Whole-cell proteome of the human gut archaeon Methanobrevibacter smithii ALI [1-285 of 855]

Methanobrevibacter smithii is the dominant methane-producing archaeon of the human gut, making methane from hydrogen and carbon dioxide supplied by fermenting bacteria. Strain ALI, originally isolated from human faeces, was grown anaerobically in pure culture. The cells were broken by sonication and debris removed by low-speed centrifugation. Proteins were matched against Methanobrevibacter reference proteomes and a catalogue of gut archaeal genomes, so many entries carry names from metagenome-assembled genomes.

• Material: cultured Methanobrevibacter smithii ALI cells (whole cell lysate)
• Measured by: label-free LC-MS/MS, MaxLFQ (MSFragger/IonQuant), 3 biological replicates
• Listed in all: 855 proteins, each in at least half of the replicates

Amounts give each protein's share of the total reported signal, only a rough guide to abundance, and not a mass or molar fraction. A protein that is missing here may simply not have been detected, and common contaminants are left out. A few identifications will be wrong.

• Histone (BK798_06205); 6.3%
• Histone (BK798_03165); 5.4%
• Methyl-coenzyme M reductase subunit gamma (Msm_1016); 4%
• Methyl-coenzyme M reductase I subunit gamma (GUT_GENOME067904_01075); 3.5%
• Methyl-coenzyme M reductase subunit beta (mcrB); 3%
• Methyl-coenzyme M reductase subunit alpha (mcrA); 2.9%
• Methyl viologen-reducing hydrogenase, alpha subunit, MvhA (Msm_0999); 2.1%
• CoB--CoM heterodisulfide reductase iron-sulfur subunit A (BK798_00020); 1.7%
• Methyl-viologen-reducing hydrogenase subunit delta (BK798_07155); 1.6%
• 5,10-methenyltetrahydromethanopterin hydrogenase (hmd); 1.5%
• Elongation factor 1-alpha (GUT_GENOME172482_00206); 1.4%
• FO synthase subunit 2 (GUT_GENOME186805_01557); 1.4%
• Rubrerythrin family protein (BK798_00065); 1.1%
• 5,10-methylenetetrahydromethanopterin reductase (mer); 1%
• Phosphosulfolactate synthase (comA); 1%
• hypothetical protein (GUT_GENOME160484_00678); 0.93%
• CoB--CoM heterodisulfide reductase subunit C (BK798_05960); 0.91%
• N5-methyl-tetrahydromethanopterin:coenzyme M methyltransferase, subunit H, MtrH (Msm_1007); 0.9%
• Coenzyme F420 hydrogenase subunit alpha (BK798_07775); 0.89%
• hypothetical protein (GUT_GENOME160484_00928); 0.71%
• hypothetical protein (GUT_GENOME048728_00962); 0.66%
• hypothetical protein (GUT_GENOME267649_00337); 0.63%
• Small ribosomal subunit protein eS24 (rps24e); 0.62%
• Methenyltetrahydromethanopterin cyclohydrolase (mch); 0.61%
• hypothetical protein (GUT_GENOME262640_00324); 0.57%
• CBS domain-containing protein (BK798_07420); 0.54%
• 5,10-methylenetetrahydromethanopterin reductase (GUT_GENOME236978_00046); 0.53%
• Putative methanogenesis marker 16 metalloprotein (METSMIALI_00288); 0.51%
• hypothetical protein (GUT_GENOME203551_01149); 0.5%
• Universal stress protein (GUT_GENOME043902_01341); 0.48%
• Universal stress protein UspA (BK798_01685); 0.43%
• CoB--CoM heterodisulfide reductase subunit B (GUT_GENOME061699_00613); 0.43%
• F420-dependent methylenetetrahydromethanopterin dehydrogenase (mtd); 0.42%
• Hydroxymethylglutaryl-CoA synthase (Msm_1561); 0.41%
• Translation initiation factor 5A (eIF5A); 0.41%
• Elongation factor 2 (fusA); 0.39%
• Putative snRNP Sm-like protein (BK798_03315); 0.39%
• MBL fold metallo-hydrolase (BK798_00070); 0.37%
• Ferredoxin (BK798_05885); 0.37%
• F420-nonreducing hydrogenase (BK798_07150); 0.36%
• putative protein (GUT_GENOME090920_00732); 0.36%
• Ferredoxin (BK798_07140); 0.35%
• Ketol-acid reductoisomerase (NADP(+)) (ilvC); 0.35%
• Nucleoside diphosphate kinase (ndk); 0.35%
• Coenzyme F420 hydrogenase subunit beta (BK798_07760); 0.33%
• formylmethanofuran dehydrogenase (BN522_01668); 0.33%
• Glutamine synthetase (BK798_00390); 0.32%
• CoB--CoM heterodisulfide reductase iron-sulfur subunit A (BK798_03745); 0.31%
• Uncharacterized protein (BN522_01127); 0.3%
• Acetyl-CoA acetyltransferase (BK798_04980); 0.29%
• Carbonic anhydrase (BK798_08290); 0.28%
• phosphoserine phosphatase (Msm_0719); 0.27%
• Small ribosomal subunit protein eS6 (rps6e); 0.27%
• Serine hydroxymethyltransferase (glyA); 0.26%
• DNA polymerase sliding clamp (pcn); 0.26%
• F420-dependent NADP oxidoreductase, fno (Msm_0049); 0.26%
• acetate--CoA ligase (ADP-forming) (BK798_05385); 0.26%
• Small ribosomal subunit protein eS19 (rps19e); 0.25%
• Small ribosomal subunit protein eS17 (rps17e); 0.25%
• A-type ATP synthase subunit A (atpA); 0.25%
• Uncharacterized protein (BK798_05815); 0.25%
• Uncharacterized protein (BK798_04975); 0.24%
• Formylmethanofuran dehydrogenase subunit A (BK798_00365); 0.24%
• Thermosome subunit (BK798_06105); 0.24%
• Large ribosomal subunit protein uL29 (rpl29); 0.24%
• Carboxymuconolactone decarboxylase-like domain-containing protein (BK798_02695); 0.23%
• Chaperone protein DnaK (dnaK); 0.23%
• hypothetical protein (GUT_GENOME160450_00972); 0.23%
• Aminotransferase (BK798_00665); 0.23%
• Small ribosomal subunit protein uS15 (rps15); 0.23%
• Small ribosomal subunit protein uS2 (rps2); 0.23%
• D-3-phosphoglycerate dehydrogenase (BK798_01790); 0.22%
• Polyferredoxin protein MvhB (GUT_GENOME161291_00091); 0.22%
• hypothetical protein (GUT_GENOME218272_01190); 0.22%
• hypothetical protein (GUT_GENOME143271_00667); 0.22%
• hypothetical protein (GUT_GENOME030862_01483); 0.21%
• Formylmethanofuran--tetrahydromethanopterin formyltransferase (ftr); 0.21%
• Ferredoxin (BK798_05890); 0.21%
• hypothetical protein (GUT_GENOME143258_01211); 0.21%
• TATA-box-binding protein (tbp); 0.21%
• Proteasome subunit alpha (psmA); 0.21%
• dTDP-glucose 4,6-dehydratase (BK798_08735); 0.2%
• hypothetical protein (GUT_GENOME254183_00398); 0.19%
• Uncharacterized protein (BK798_02030); 0.19%
• hypothetical protein (GUT_GENOME159990_00964); 0.19%
• A-type ATP synthase subunit B (atpB); 0.19%
• hypothetical protein (GUT_GENOME218725_01323); 0.18%
• Adenylosuccinate synthetase (purA); 0.18%
• hypothetical protein (GUT_GENOME021825_00876); 0.18%
• Phosphoenolpyruvate synthase (Msm_0988); 0.18%
• hypothetical protein (GUT_GENOME192598_00565); 0.18%
• Small ribosomal subunit protein uS5 (rps5); 0.17%
• CBS domain-containing protein (BK798_02550); 0.17%
• 50S ribosomal protein L23 (GUT_GENOME012603_00764); 0.17%
• hypothetical protein (GUT_GENOME192357_00702); 0.17%
• Phosphoenolpyruvate synthase (ppsA); 0.17%
• Large ribosomal subunit protein uL3 (rpl3); 0.17%
• Bifunctional enzyme Fae/Hps (fae-hps); 0.17%
• Methyl coenzyme M reductase system, component A2 (atwA); 0.17%
• Formylmethanofuran dehydrogenase (BK798_00355); 0.17%
• Elongation factor 1-beta (ef1b); 0.17%
• Molybdenum cofactor biosynthesis-related protein, MoaA (Msm_0849); 0.17%
• 50S ribosomal protein L18 (GUT_GENOME012788_01313); 0.17%
• DNA-directed RNA polymerase subunit Rpo7 (rpo7); 0.17%
• Ribosome maturation protein SDO1 (GUT_GENOME191129_00407); 0.16%
• V-type proton ATPase subunit E (GUT_GENOME172482_00990); 0.16%
• Tetrahydromethanopterin S-methyltransferase subunit E (GUT_GENOME236870_01051); 0.16%
• putative hydrogenase maturation factor HypB (GUT_GENOME253399_00658); 0.16%
• Diaminopimelate decarboxylase (GUT_GENOME164077_00757); 0.16%
• ATP-dependent helicase/deoxyribonuclease subunit B (GUT_GENOME052135_00307); 0.16%
• Peptidase M42 (BK798_03500); 0.16%
• Sulfolactate dehydrogenase (BK798_07350); 0.16%
• Small ribosomal subunit protein uS13 (rps13); 0.16%
• hypothetical protein (GUT_GENOME160586_00690); 0.16%
• Large ribosomal subunit protein uL5 (rpl5); 0.16%
• Peptidyl-prolyl cis-trans isomerase (BK798_06780); 0.16%
• Glyceraldehyde-3-phosphate dehydrogenase (GUT_GENOME048380_00672); 0.16%
• hypothetical protein (GUT_GENOME196478_00647); 0.15%
• deoxyribose-phosphate aldolase (BK798_06190); 0.15%
• DUF169 domain-containing protein (Msm_0115); 0.15%
• Putative ribosomal protein L7Ae-like protein (GUT_GENOME060185_00472); 0.15%
• 2-amino-3,7-dideoxy-D-threo-hept-6-ulosonate synthase (aroA'); 0.15%
• hypothetical protein (GUT_GENOME148248_01072); 0.15%
• Tryptophan synthase beta chain (trpB); 0.15%
• Small ribosomal subunit protein uS3 (rps3); 0.15%
• 50S ribosomal protein L2 (GUT_GENOME041810_01024); 0.15%
• 30S ribosomal protein S4 (GUT_GENOME161705_00861); 0.14%
• hypothetical protein (GUT_GENOME092952_01330); 0.14%
• Small ribosomal subunit protein eS1 (rps3ae); 0.14%
• Acyltransferase (BK798_00245); 0.14%
• DNA primase large subunit PriL (priL); 0.14%
• Tetrahydromethanopterin S-methyltransferase subunit A (mtrA); 0.14%
• hypothetical protein (GUT_GENOME283261_00878); 0.14%
• Methanol--corrinoid protein (GUT_GENOME239592_00051); 0.14%
• Pyruvate carboxylase, subunit B, PycB (Msm_0939); 0.14%
• Inosine-5'-monophosphate dehydrogenase (guaB); 0.14%
• Inosine-5-monophosphate dehydrogenase (BK798_01690); 0.14%
• LL-diaminopimelate aminotransferase (dapL); 0.13%
• Inorganic pyrophosphatase (ppa); 0.13%
• Cell division protein FtsZ (ftsZ); 0.13%
• hypothetical protein (GUT_GENOME115814_01046); 0.13%
• Putative 3-isopropylmalate dehydrogenase (METSMIALI_01240); 0.13%
• Uncharacterized protein (METSMIF1_03542); 0.13%
• pyruvate synthase (BK798_01265); 0.13%
• Formylmethanofuran:tetrahydromethanopterin formyltransferase, FtrC (Msm_0308); 0.13%
• S-adenosylmethionine synthase (mat); 0.13%
• 50S ribosomal protein L21e (GUT_GENOME001950_00487); 0.12%
• Glutamate dehydrogenase (Msm_0888); 0.12%
• Cell shape-determining protein MreB (mreB); 0.12%
• Ferritin (BK798_04560); 0.12%
• Adenosylhomocysteinase (GUT_GENOME163212_00151); 0.12%
• hypothetical protein (GUT_GENOME092952_01055); 0.12%
• 50S ribosomal protein L14e (GUT_GENOME006755_01474); 0.12%
• Digeranylgeranylglycerophospholipid reductase (Msm_1701); 0.12%
• 50S ribosomal protein L18e (GUT_GENOME118556_01243); 0.12%
• Phosphoribosylamine--glycine ligase (purD); 0.12%
• Small ribosomal subunit protein uS10 (rps10); 0.12%
• hypothetical protein (GUT_GENOME132204_00293); 0.12%
• Enolase (eno); 0.11%
• Pyridoxal 5'-phosphate synthase subunit PdxS (pdxS); 0.11%
• Hydroxylamine reductase (hcp); 0.11%
• hypothetical protein (GUT_GENOME030764_00219); 0.11%
• Large ribosomal subunit protein uL15 (rpl15); 0.11%
• Gamma carbonic anhydrase family protein (BK798_00785); 0.11%
• GMP synthase [glutamine-hydrolyzing] subunit B (guaAB); 0.11%
• hypothetical protein (GUT_GENOME065782_00469); 0.11%
• Metallo-beta-lactamase domain protein (METSMIF1_03585); 0.11%
• SUF system FeS cluster assembly SufBD core domain-containing protein (BK798_07160); 0.11%
• DNA primase small subunit PriS (GUT_GENOME196730_00380); 0.11%
• Argininosuccinate synthase (GUT_GENOME161705_00701); 0.11%
• Large ribosomal subunit protein uL30 (rpl30); 0.11%
• putative protein (GUT_GENOME126972_00264); 0.11%
• Sugar kinase, ribokinase/pfkB superfamily (Msm_1389); 0.11%
• Amino acid regulator (Msm_0388); 0.1%
• 5-formaminoimidazole-4-carboxamide-1-(beta)-D-ribofuranosyl 5'-monophosphate synthetase (purP); 0.1%
• hypothetical protein (GUT_GENOME094853_00744); 0.1%
• hypothetical protein (GUT_GENOME172482_00241); 0.1%
• hypothetical protein (GUT_GENOME170711_00729); 0.1%
• Small ribosomal subunit protein uS7 (rps7); 0.1%
• Iron-sulfur cluster carrier protein (GUT_GENOME055714_01658); 0.1%
• Large ribosomal subunit protein eL20 (rpl18a); 0.099%
• Sulfopyruvate decarboxylase subunit beta (GUT_GENOME239592_00122); 0.098%
• Large ribosomal subunit protein uL1 (rpl1); 0.098%
• Ribosome assembly protein YhbY (BK798_00490); 0.098%
• Ubiquinone/menaquinone biosynthesis C-methyltransferase UbiE (GUT_GENOME160333_00550); 0.098%
• Transcriptional regulator (BK798_02925); 0.097%
• Aminotransferase DegT (BK798_07300); 0.097%
• Threonine--tRNA ligase (thrS); 0.096%
• Pyruvate synthase (BK798_01260); 0.096%
• Arginine--tRNA ligase (GUT_GENOME013047_00499); 0.096%
• Adenylate kinase (GUT_GENOME002944_00946); 0.096%
• Ribose-5-phosphate isomerase A (rpiA); 0.096%
• Large ribosomal subunit protein uL11 (rpl11); 0.095%
• Small ribosomal subunit protein eS8 (rps8e); 0.095%
• Small ribosomal subunit protein eS4 (rps4e); 0.093%
• Putative branched-chain-amino-acid aminotransferase (GUT_GENOME196478_00847); 0.093%
• CRISPR system Cms endoribonuclease Csm3 (BK798_04410); 0.092%
• hypothetical protein (GUT_GENOME143260_00007); 0.091%
• Predicted dTDP-D-glucose 4,6-dehydratase (Msm_1535); 0.091%
• hypothetical protein (GUT_GENOME047914_00774); 0.091%
• Large ribosomal subunit protein uL10 (rpl10); 0.09%
• DUF1890 domain-containing protein (BK798_03645); 0.09%
• 3-isopropylmalate dehydratase small subunit (leuD); 0.09%
• Pyruvate:ferredoxin oxidoreductase, alpha subunit, PorA (Msm_0559); 0.09%
• Thermosome subunit (GUT_GENOME159774_01465); 0.089%
• Transcriptional regulator (BK798_03075); 0.089%
• hypothetical protein (GUT_GENOME282407_01295); 0.088%
• 50S ribosomal protein L30e (GUT_GENOME163187_00703); 0.088%
• hypothetical protein (GUT_GENOME103380_00048); 0.087%
• Ornithine carbamoyltransferase, catabolic (GUT_GENOME064657_01439); 0.087%
• 50S ribosomal protein L19e (GUT_GENOME193229_00538); 0.086%
• Aminotransferase, class V (METSMIALI_00538); 0.086%
• 50S ribosomal protein L31e (GUT_GENOME006755_00134); 0.086%
• hypothetical protein (GUT_GENOME086463_01068); 0.085%
• 3,4-dihydroxy-2-butanone 4-phosphate synthase (BK798_08465); 0.085%
• Translation initiation factor 2 subunit beta (eif2b); 0.085%
• Phosphomethylpyrimidine synthase (thiC); 0.085%
• Large ribosomal subunit protein uL14 (rpl14); 0.085%
• Predicted calcineurin-like phosphoesterase (Msm_0792); 0.085%
• Inositol-3-phosphate synthase (BK798_06825); 0.084%
• CTP synthase (pyrG); 0.084%
• Putative 3-isopropylmalate dehydrogenase (METSMIF1_02489); 0.083%
• Aspartyl/glutamyl-tRNA(Asn/Gln) amidotransferase subunit B (GUT_GENOME163126_00086); 0.083%
• Argininosuccinate lyase (argH); 0.083%
• Cupin (BK798_05495); 0.082%
• UDP-N-acetylglucosamine 3-dehydrogenase (GUT_GENOME029369_01520); 0.082%
• Succinate--CoA ligase (sucD); 0.082%
• Orotate phosphoribosyltransferase (GUT_GENOME163126_00668); 0.082%
• Potassium channel protein (BK798_08555); 0.081%
• 2-phosphoglycerate kinase (GUT_GENOME160484_01316); 0.08%
• Nitroreductase family protein (METSMIF1_02494); 0.08%
• Histidinol-phosphate aminotransferase (hisC); 0.08%
• Phosphoribosylformylglycinamidine synthase subunit PurL (purL); 0.079%
• Protein GrpE (GUT_GENOME160229_00068); 0.079%
• Large ribosomal subunit protein uL13 (rpl13); 0.078%
• Large ribosomal subunit protein uL6 (rpl6); 0.078%
• hypothetical protein (GUT_GENOME065556_00387); 0.078%
• 3D-(3,5/4)-trihydroxycyclohexane-1,2-dione hydrolase (GUT_GENOME159774_01192); 0.078%
• Predicted DNA-binding protein (Msm_1295); 0.077%
• A-type ATP synthase subunit C (atpC); 0.076%
• hypothetical protein (GUT_GENOME001966_00517); 0.076%
• 30S ribosomal protein S9 (GUT_GENOME211208_00513); 0.076%
• Phosphoribosylamine--glycine ligase (GUT_GENOME041778_00712); 0.076%
• Putative thymidylate synthase (GUT_GENOME088591_01188); 0.075%
• DNA-directed RNA polymerase subunit Rpo3 (rpo3); 0.075%
• Aspartate--tRNA(Asp/Asn) ligase (aspS); 0.074%
• homoserine dehydrogenase (BK798_03395); 0.074%
• L-fuculose phosphate aldolase (METSMIALI_01211); 0.073%
• hypothetical protein (GUT_GENOME206112_00700); 0.073%
• Ribose-phosphate pyrophosphokinase (prs); 0.072%
• hypothetical protein (GUT_GENOME190363_00186); 0.071%
• hypothetical protein (GUT_GENOME267102_00762); 0.071%
• 4-hydroxy-tetrahydrodipicolinate reductase (dapB); 0.071%
• Choloylglycine hydrolase (BK798_07080); 0.071%
• Signal recognition particle receptor FtsY (ftsY); 0.07%
• Replication protein A (BK798_00005); 0.07%
• Glutamate synthase (BK798_04005); 0.07%
• TIGR00375 family protein (BK798_07810); 0.07%
• Methyl-coenzyme M reductase operon protein D (BK798_07240); 0.07%
• GTP cyclohydrolase MptA (mptA); 0.069%
• Threonine synthase (Msm_0214); 0.069%
• Transcription elongation factor Spt5 (spt5); 0.069%
• Aspartate-semialdehyde dehydrogenase (asd); 0.069%
• Carbamoyl phosphate synthase large chain (carB); 0.069%
• dTDP-4-dehydrorhamnose 3,5-epimerase (rfbC); 0.069%
• Tryptophan synthase beta chain (GUT_GENOME014948_00170); 0.068%
• hypothetical protein (GUT_GENOME143264_01827); 0.068%
• ABC transporter ATP-binding protein (BK798_07165); 0.068%
• Methionine--tRNA ligase (metG); 0.067%
• hypothetical protein (GUT_GENOME069926_01031); 0.066%
• Multifunctional fusion protein (msrA); 0.066%
• Histidinol dehydrogenase (hisD); 0.066%
• Dihydroxy-acid dehydratase (ilvD); 0.066%
• Acetyl-CoA synthetase (BK798_02425); 0.066%
• NH(3)-dependent NAD(+) synthetase (GUT_GENOME064905_00434); 0.066%
• hypothetical protein (GUT_GENOME047646_00987); 0.065%
• ATPase (BK798_00845); 0.065%
• 2-oxoisovalerate ferredoxin oxidoreductase, beta subunit (Msm_0333); 0.065%
• Large ribosomal subunit protein eL15 (rpl15e); 0.065%
• hypothetical protein (GUT_GENOME143267_01616); 0.065%
• Carbamoyl-phosphate synthase small chain (carA); 0.064%
• Ferredoxin (BK798_01245); 0.064%
• hypothetical protein (GUT_GENOME143264_00964); 0.064%
• Leucine--tRNA ligase (leuS); 0.063%
• Putative nickel-responsive regulator (BK798_02260); 0.063%

Archaeal histones lead the list. Close behind are the enzymes of hydrogenotrophic methanogenesis: methyl-coenzyme M reductase subunits, the Mvh hydrogenase, heterodisulfide reductase, Hmd, Mer and the Mtr methyltransferase, which reflects how much of the cell's protein goes to energy metabolism.